# DPP9 – Uncharacterized protein, Gallus gallus [A0A3Q2U8J3]

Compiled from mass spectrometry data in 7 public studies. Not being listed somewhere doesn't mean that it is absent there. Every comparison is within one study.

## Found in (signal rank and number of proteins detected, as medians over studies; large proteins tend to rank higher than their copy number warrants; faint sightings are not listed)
- midbrain; #1400 of 5800 (1 study)
- bursa of Fabricius (Gallus gallus with Reticuloendotheliosis virus); #1500 of 5600 (1 study)
- chondrogenic micromass culture; #2400 of 5900 (1 study)
- liver; #2700 of 5300 (1 study)
- brain; #3400 of 6300 (1 study)
- DT40 cells; #3800 of 6100 (1 study)

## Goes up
- day 6 vs day 1 of chondrogenic culture [chondrogenic micromass cultures from chicken embryonic limb bud chondroprogenitor cells]: 1.7× (n=3)

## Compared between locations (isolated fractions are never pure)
- migrasomes (collagen) vs cell body [Gallus gallus embryo cells]: 1.3× lower (n=3)
- migrasomes (trypsin) vs cell body [Gallus gallus embryo cells]: 1.5× lower (n=2)